Title: Trypanosoma brucei chaperone protein DnaJ, putative (Tb927.1.1960)

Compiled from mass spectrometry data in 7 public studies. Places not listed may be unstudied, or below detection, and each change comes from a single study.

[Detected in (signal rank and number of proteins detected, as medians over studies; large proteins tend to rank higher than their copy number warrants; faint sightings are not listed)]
  bloodstream form — rank 1900 of 3900 (1 study)
  cultured cells — rank 1900 of 3600 (5 studies, 1600 to 2400)
  bloodstream-form parasites (Trypanosoma brucei brucei with Mus musculus) — rank 3000 of 5300 (1 study)